Macaca fascicularis KPNB1 Karyopherin subunit beta 1 [A0A2K5UPD5]

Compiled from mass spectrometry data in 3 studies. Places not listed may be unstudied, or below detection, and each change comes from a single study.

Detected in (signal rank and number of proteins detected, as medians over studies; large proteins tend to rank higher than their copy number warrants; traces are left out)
cerebral cortex — #370 of 5300 (1 study)
spinal cord — #380 of 5200 (1 study)
liver — #950 of 4300 (1 study)

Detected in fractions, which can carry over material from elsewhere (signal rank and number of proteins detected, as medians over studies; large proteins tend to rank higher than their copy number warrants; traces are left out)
cerebral cortex, synaptosomes — #1100 of 7900 (1 study)